Macaca mulatta DPP4 Dipeptidyl peptidase 4

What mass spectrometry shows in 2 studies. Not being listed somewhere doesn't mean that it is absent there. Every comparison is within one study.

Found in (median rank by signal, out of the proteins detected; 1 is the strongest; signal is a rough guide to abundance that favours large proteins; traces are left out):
  kidney  no. 380 of 5900 (1 study)
  adrenal gland  no. 650 of 7100 (1 study)
  thyroid gland  no. 1100 of 5000 (1 study)
  duodenum  no. 1500 of 5900 (1 study)
  thymus  no. 1900 of 6800 (1 study)
  liver  no. 2100 of 4900 (1 study)
  ileocecum  no. 2500 of 5300 (1 study)
  spleen  no. 3000 of 6400 (1 study)
  facial skin  no. 2300 of 3400 (1 study)
  skin of back  no. 3000 of 5300 (1 study)

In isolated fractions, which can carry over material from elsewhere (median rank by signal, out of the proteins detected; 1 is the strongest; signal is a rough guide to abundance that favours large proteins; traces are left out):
  amniotic fluid, depleted of abundant proteins  no. 350 of 1300 (1 study)

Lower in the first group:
  gestation day 110 vs day 85, in albumin-depleted amniotic fluid from pregnant rhesus macaques: 2.1× (n=7)
  gestation day 135 vs day 85, in albumin-depleted amniotic fluid from pregnant rhesus macaques: 1.9× (n=7)